PA 16:1_16:1

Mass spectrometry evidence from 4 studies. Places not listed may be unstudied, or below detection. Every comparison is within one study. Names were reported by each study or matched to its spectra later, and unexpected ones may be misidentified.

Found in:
* blood plasma (Homo sapiens) | 1 study
* cerebrospinal fluid (Homo sapiens) | 1 study
* A549 cells (Homo sapiens) | 1 study
* A549 cells (Homo sapiens with Rickettsia parkeri) | 1 study
* MIA PaCa-2 cells (Homo sapiens) | 1 study